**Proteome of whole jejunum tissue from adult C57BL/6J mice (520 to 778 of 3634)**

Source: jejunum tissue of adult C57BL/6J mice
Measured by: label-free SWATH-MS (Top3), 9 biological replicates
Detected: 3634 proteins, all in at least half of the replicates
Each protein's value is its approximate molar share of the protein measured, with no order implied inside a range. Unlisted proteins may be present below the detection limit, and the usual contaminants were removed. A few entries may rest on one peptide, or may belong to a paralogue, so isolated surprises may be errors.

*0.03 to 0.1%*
symbol	protein_name
Aars1	Alanine--tRNA ligase, cytoplasmic
Abcb1a	ATP-dependent translocase ABCB1
Abcd3	ATP-binding cassette sub-family D member 3
Abhd14b	Putative protein-lysine deacylase ABHD14B
Acaa1a	3-ketoacyl-CoA thiolase A, peroxisomal
Acadl	Long-chain specific acyl-CoA dehydrogenase, mitochondrial
Acadvl	Very long-chain specific acyl-CoA dehydrogenase, mitochondrial
Acly	ATP-citrate synthase
Acp1	Low molecular weight phosphotyrosine protein phosphatase
Akr1b1	Aldo-keto reductase family 1 member B1
Aldh6a1	Methylmalonate-semialdehyde/malonate-semialdehyde dehydrogenase [acylating], mitochondrial
Arcn1	Coatomer subunit delta
Arg2	Arginase-2, mitochondrial
Arhgap1	Rho GTPase-activating protein 1
Arpc1b	Actin-related protein 2/3 complex subunit 1B
Aspn	Asporin
B2m	Beta-2-microglobulin
B4galnt2	Beta-1,4 N-acetylgalactosaminyltransferase 2
Bpnt1	3'(2'),5'-bisphosphate nucleotidase 1
Bub3	Mitotic checkpoint protein BUB3
Bzw1	eIF5-mimic protein 2
Cand1	Cullin-associated NEDD8-dissociated protein 1
Cap1	Adenylyl cyclase-associated protein 1
Capn1	Calpain-1 catalytic subunit
Capns1	Calpain small subunit 1
Capza1	F-actin-capping protein subunit alpha-1
Casp1	Caspase-1
Cat	Catalase
Cav1	Caveolin-1
Cbr1	Carbonyl reductase [NADPH] 1
Chchd2	Coiled-coil-helix-coiled-coil-helix domain-containing protein 2
Cir1	Corepressor interacting with RBPJ 1
Ckm	Creatine kinase M-type
Clca4a	Calcium-activated chloride channel regulator 4A
Cldn3	Claudin-3
Cltb	Clathrin light chain B
Clu	Clusterin
Col12a1	Collagen alpha-1(XII) chain
Col4a2	Collagen alpha-2(IV) chain
Comt	Catechol O-methyltransferase
Copa	Coatomer subunit alpha
Copb1	Coatomer subunit beta
Coro1a	Coronin-1A
Coro1b	Coronin-1B
Cox7c	Cytochrome c oxidase subunit 7C, mitochondrial
Cpt2	Carnitine O-palmitoyltransferase 2, mitochondrial
Cryl1	Lambda-crystallin homolog
Cth	Cystathionine gamma-lyase
Cyc1	Cytochrome c1, heme protein, mitochondrial
Dad1	Dolichyl-diphosphooligosaccharide--protein glycosyltransferase subunit DAD1
Dars1	Aspartate--tRNA ligase, cytoplasmic
Dctn1	Dynactin subunit 1
Dctn2	Dynactin subunit 2
Ddb1	DNA damage-binding protein 1
Ddt	D-dopachrome decarboxylase
Ddx1	ATP-dependent RNA helicase DDX1
Ddx17	Probable ATP-dependent RNA helicase DDX17
Dhx15	ATP-dependent RNA helicase DHX15
Dhx9	ATP-dependent RNA helicase A
Dnpep	Aspartyl aminopeptidase
Dock7	Dedicator of cytokinesis protein 7
Dpp4	Dipeptidyl peptidase 4
Dpysl3	Dihydropyrimidinase-related protein 3
Eci1	Enoyl-CoA delta isomerase 1, mitochondrial
Ehd1	EH domain-containing protein 1
Ehd4	EH domain-containing protein 4
Eif3a	Eukaryotic translation initiation factor 3 subunit A
Eif3b	Eukaryotic translation initiation factor 3 subunit B
Eif3c	Eukaryotic translation initiation factor 3 subunit C
Eif3d	Eukaryotic translation initiation factor 3 subunit D
Eif4b	Eukaryotic translation initiation factor 4B
Eif5a	Eukaryotic translation initiation factor 5A-1
Elavl1	ELAV-like protein 1
Elob	Elongin-B
Emilin1	EMILIN-1
Eml4	Echinoderm microtubule-associated protein-like 4
Eno3	Beta-enolase
Ephx1	Epoxide hydrolase 1
Erap1	Endoplasmic reticulum aminopeptidase 1
Erp44	Endoplasmic reticulum resident protein 44
Fdps	Farnesyl pyrophosphate synthase
Fkbp2	Peptidyl-prolyl cis-trans isomerase FKBP2
Fmo5	Flavin-containing monooxygenase 5
Fn1	Fibronectin
Fubp1	Far upstream element-binding protein 1
Fus	RNA-binding protein FUS
Gars1	Glycine--tRNA ligase
Gdpd1	Lysophospholipase D GDPD1
Glrx	Glutaredoxin-1
Gmppb	Mannose-1-phosphate guanylyltransferase catalytic subunit beta
Gnb1	Guanine nucleotide-binding protein G(I)/G(S)/G(T) subunit beta-1
Gnb2	Guanine nucleotide-binding protein G(I)/G(S)/G(T) subunit beta-2
Gng12	Guanine nucleotide-binding protein G(I)/G(S)/G(O) subunit gamma-12
Gpa33	Cell surface A33 antigen
Gpd2	Glycerol-3-phosphate dehydrogenase, mitochondrial
Gpx2	Glutathione peroxidase 2
Gsta3	Glutathione S-transferase A3
Hdgf	Hepatoma-derived growth factor
Hdlbp	Vigilin
Hkdc1	Hexokinase HKDC1
Hnrnpul2	Heterogeneous nuclear ribonucleoprotein U-like protein 2
Hpx	Hemopexin
Hsd17b10	3-hydroxyacyl-CoA dehydrogenase type-2
Hspg2	Basement membrane-specific heparan sulfate proteoglycan core protein
Hyou1	Hypoxia up-regulated protein 1
Idh3g	Isocitrate dehydrogenase [NAD] subunit gamma 1, mitochondrial
Ilk	Scaffold protein ILK
Immt	MICOS complex subunit Mic60
Impa1	Inositol monophosphatase 1
Itln1	Intelectin-1a
Jup	Junction plakoglobin
Kars1	Lysine--tRNA ligase
Lad1	Ladinin-1
Lamb1	Laminin subunit beta-1
Lamb2	Laminin subunit beta-2
Lamc1	Laminin subunit gamma-1
Lbr	Delta(14)-sterol reductase LBR
Lcp1	Plastin-2
Ldhb	L-lactate dehydrogenase B chain
Lgals3	Galectin-3
Lima1	LIM domain and actin-binding protein 1
Lman1	Protein ERGIC-53
Lman2	Vesicular integral-membrane protein VIP36
Maob	Amine oxidase [flavin-containing] B
Mep1a	Meprin A subunit alpha
Mgst1	Microsomal glutathione S-transferase 1
Myo6	Unconventional myosin-VI
Ncln	BOS complex subunit NCLN
Ndufa10	NADH dehydrogenase [ubiquinone] 1 alpha subcomplex subunit 10, mitochondrial
Ndufa12	NADH dehydrogenase [ubiquinone] 1 alpha subcomplex subunit 12
Ndufa13	NADH dehydrogenase [ubiquinone] 1 alpha subcomplex subunit 13
Ndufa9	NADH dehydrogenase [ubiquinone] 1 alpha subcomplex subunit 9, mitochondrial
Ndufb10	NADH dehydrogenase [ubiquinone] 1 beta subcomplex subunit 10
Ndufb8	NADH dehydrogenase [ubiquinone] 1 beta subcomplex subunit 8, mitochondrial
Npm1	Nucleophosmin
Nsf	Vesicle-fusing ATPase
Nucb1	Nucleobindin-1
Oxct1	Succinyl-CoA:3-ketoacid coenzyme A transferase 1, mitochondrial
P01878	Ig alpha chain C region
Pdcd6ip	Programmed cell death 6-interacting protein
Pdxdc1	Pyridoxal-dependent decarboxylase domain-containing protein 1
Pfkp	ATP-dependent 6-phosphofructokinase, platelet type
Pgls	6-phosphogluconolactonase
Plin3	Perilipin-3
Plxnb2	Plexin-B2
Por	NADPH--cytochrome P450 reductase
Ppp1cb	Serine/threonine-protein phosphatase PP1-beta catalytic subunit
Ppp1r1b	Protein phosphatase 1 regulatory subunit 1B
Prex1	Phosphatidylinositol 3,4,5-trisphosphate-dependent Rac exchanger 1 protein
Prg2	Bone marrow proteoglycan
Prkcsh	Glucosidase 2 subunit beta
Psma2	Proteasome subunit alpha type-2
Psma3	Proteasome subunit alpha type-3
Psma7	Proteasome subunit alpha type-7
Psmb2	Proteasome subunit beta type-2
Psmb4	Proteasome subunit beta type-4
Psmc2	26S proteasome regulatory subunit 7
Psmc3	26S proteasome regulatory subunit 6A
Psmd3	26S proteasome non-ATPase regulatory subunit 3
Psmd4	26S proteasome non-ATPase regulatory subunit 4
Qdpr	Dihydropteridine reductase
Rab1a	Ras-related protein Rab-1A
Raly	RNA-binding protein Raly
Rars1	Arginine--tRNA ligase, cytoplasmic
Rbm3	RNA-binding protein 3
Rbm39	RNA-binding protein 39
Rnpep	Aminopeptidase B
Rpl36a	Large ribosomal subunit protein eL42
Rpl9	Large ribosomal subunit protein uL6
Rps17	Small ribosomal subunit protein eS17
Rsu1	Ras suppressor protein 1
Rtcb	RNA-splicing ligase RtcB homolog
Sacm1l	Phosphatidylinositol-3-phosphatase SAC1
Sarnp	SAP domain-containing ribonucleoprotein
Sec22b	Vesicle-trafficking protein SEC22b
Sec31a	Protein transport protein Sec31A
Sec61a1	Protein transport protein Sec61 subunit alpha isoform 1
Sec61b	Protein transport protein Sec61 subunit beta
Serbp1	SERPINE1 mRNA-binding protein 1
Serpinc1	Antithrombin-III
Sf3b1	Splicing factor 3B subunit 1
Slc12a2	Solute carrier family 12 member 2
Slc25a11	Mitochondrial 2-oxoglutarate/malate carrier protein
Slc25a24	Mitochondrial adenyl nucleotide antiporter SLC25A24
Slc27a4	Long-chain fatty acid transport protein 4
Slc5a1	Sodium/glucose cotransporter 1
Snrpd2	Small nuclear ribonucleoprotein Sm D2
Snu13	NHP2-like protein 1
Sod2	Superoxide dismutase [Mn], mitochondrial
Sorbs1	Sorbin and SH3 domain-containing protein 1
Spr	Sepiapterin reductase
Ssr4	Translocon-associated protein subunit delta
Sub1	Activated RNA polymerase II transcriptional coactivator p15
Suclg2	Succinate--CoA ligase [GDP-forming] subunit beta, mitochondrial
Sult1b1	Sulfotransferase 1B1
Tardbp	TAR DNA-binding protein 43
Tars1	Threonine--tRNA ligase 1, cytoplasmic
Thada	tRNA (32-2'-O)-methyltransferase regulator THADA
Thrap3	Thyroid hormone receptor-associated protein 3
Tkfc	Triokinase/FMN cyclase
Tm9sf3	Transmembrane 9 superfamily member 3
Tmed10	Transmembrane emp24 domain-containing protein 10
Tmpo	Lamina-associated polypeptide 2, isoforms beta/delta/epsilon/gamma
Tmsb4x	Thymosin beta-4
Top2a	DNA topoisomerase 2-alpha
Tpm4	Tropomyosin alpha-4 chain
Trim28	Transcription intermediary factor 1-beta
Txnl1	Thioredoxin-like protein 1
Txnrd1	Thioredoxin reductase 1, cytoplasmic
U2af2	Splicing factor U2AF 65 kDa subunit
Uba6	Ubiquitin-like modifier-activating enzyme 6
Ugp2	UTP--glucose-1-phosphate uridylyltransferase
Ugt1a7	UDP-glucuronosyltransferase 1A7
Unc79	Protein unc-79 homolog
Uqcr10	Cytochrome b-c1 complex subunit 9
Uqcrh	Cytochrome b-c1 complex subunit 6, mitochondrial
Vars1	Valine--tRNA ligase
Vdac3	Non-selective voltage-gated ion channel VDAC3
Xpnpep2	Xaa-Pro aminopeptidase 2
Yars1	Tyrosine--tRNA ligase, cytoplasmic
Ykt6	Synaptobrevin homolog YKT6
Ywhag	14-3-3 protein gamma

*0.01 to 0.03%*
gene	protein
Ace2	Angiotensin-converting enzyme 2
Anxa7	Annexin A7
Cavin3	Caveolae-associated protein 3
Ccdc47	PAT complex subunit CCDC47
Cisd1	CDGSH iron-sulfur domain-containing protein 1
Cnn3	Calponin-3
Cyp3a13	Cytochrome P450 3A13
Cyp51a1	Lanosterol 14-alpha demethylase
Dhrs1	Dehydrogenase/reductase SDR family member 1
Eif6	Eukaryotic translation initiation factor 6
Eprs1	Bifunctional glutamate/proline--tRNA ligase
Hk1	Hexokinase-1
Hsph1	Heat shock protein 105 kDa
Iqgap1	Ras GTPase-activating-like protein IQGAP1
Ivd	Isovaleryl-CoA dehydrogenase, mitochondrial
Mars1	Methionine--tRNA ligase, cytoplasmic
Metap2	Methionine aminopeptidase 2
Msra	Mitochondrial peptide methionine sulfoxide reductase
Ndufb9	NADH dehydrogenase [ubiquinone] 1 beta subcomplex subunit 9
Ndufs5	NADH dehydrogenase [ubiquinone] iron-sulfur protein 5
Ndufs8	NADH dehydrogenase [ubiquinone] iron-sulfur protein 8, mitochondrial
Nomo1	BOS complex subunit NOMO1
Nsfl1c	NSFL1 cofactor p47
Pafah1b3	Platelet-activating factor acetylhydrolase IB subunit alpha1
Pck2	Phosphoenolpyruvate carboxykinase [GTP], mitochondrial
Ppp1r7	Protein phosphatase 1 regulatory subunit 7
Psmb5	Proteasome subunit beta type-5
Psmb6	Proteasome subunit beta type-6
Q91V76	Ester hydrolase C11orf54 homolog
Rad23b	UV excision repair protein RAD23 homolog B
Rpl28	Large ribosomal subunit protein eL28
Ruvbl1	RuvB-like 1
Samhd1	Deoxynucleoside triphosphate triphosphohydrolase SAMHD1
Stmn1	Stathmin
Tm9sf2	Transmembrane 9 superfamily member 2
Usp7	Ubiquitin carboxyl-terminal hydrolase 7
Wars1	Tryptophan--tRNA ligase, cytoplasmic